**WBP11 (WW domain binding protein 11), Sus scrofa**

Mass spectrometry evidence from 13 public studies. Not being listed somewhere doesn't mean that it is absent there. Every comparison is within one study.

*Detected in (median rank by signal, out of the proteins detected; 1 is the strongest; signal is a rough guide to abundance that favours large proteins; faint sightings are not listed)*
  endometrium — #2000 of 5100 (1 study)
  peripheral blood mononuclear cells — #1500 of 2800 (1 study)
  pancreas — #2300 of 6500 (2 studies, 2200 to 2400)
  ileum — #1600 of 3300 (1 study)
  pituitary gland — #2300 of 6400 (1 study)
  lung — #2000 of 4600 (1 study)
  jejunum — #1800 of 3500 (1 study)
  liver — #2400 of 5600 (1 study)
  pancreatic ductal organoids — #3000 of 8300 (1 study)
  left ventricle — #2600 of 5000 (1 study)
  right ventricle — #2700 of 5000 (1 study)
  right atrium — #2700 of 5200 (1 study)
  left atrium — #3100 of 5200 (1 study)
  lung — #3600 of 6100 (1 study)
  cerebral cortex — #3200 of 4600 (1 study)
  anterior pituitary cells — #4000 of 6400 (1 study)